**CHLRE_01g061077v5 (Uncharacterized protein), Chlamydomonas reinhardtii**

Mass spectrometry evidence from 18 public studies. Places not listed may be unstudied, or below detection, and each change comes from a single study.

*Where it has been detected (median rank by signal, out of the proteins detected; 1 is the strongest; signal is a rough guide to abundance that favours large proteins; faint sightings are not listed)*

  cultured cells; #390 of 2300 (15 studies, middle half 330 to 440)

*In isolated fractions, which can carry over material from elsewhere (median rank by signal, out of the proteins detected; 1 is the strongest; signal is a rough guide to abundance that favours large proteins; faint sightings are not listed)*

  cultured cells, thylakoids; #450 of 2200 (1 study)

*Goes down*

  very low CO2 (24 h) vs high CO2, in wild type, in Chlamydomonas reinhardtii CC-4349 cells grown photoautotrophically: 1.6× (n=6)

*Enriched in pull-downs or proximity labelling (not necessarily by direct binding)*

  HA-tagged uS3 pull-down (chloramphenicol) vs wild-type untagged control pull-down, in anti-HA pull-downs from Chlamydomonas reinhardtii cells: 9.2× (n=3)
  uL5c-HA pull-down vs untagged control, both after 15 min at 40 °C, in anti-HA pull-downs of plastid ribosomes (uL5c-HA) from Chlamydomonas reinhardtii CC-1690 cells vs anti-HA pull-downs from Chlamydomonas reinhardtii CC-1690 cells without HA-tagged protein: 8.1× (n=3)